## Sus scrofa CAMSAP1 – Calmodulin regulated spectrin associated protein 1

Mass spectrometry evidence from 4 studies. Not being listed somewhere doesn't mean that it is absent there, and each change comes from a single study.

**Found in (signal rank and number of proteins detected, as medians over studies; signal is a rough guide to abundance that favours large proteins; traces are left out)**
  caudate nucleus	#540 of 5100 (1 study)
  pancreatic ductal organoids	#2800 of 8300 (1 study)
  granulosa cells	#2200 of 4300 (1 study)
  cerebral cortex	#2800 of 4600 (1 study)
  anterior pituitary cells	#4200 of 6400 (1 study)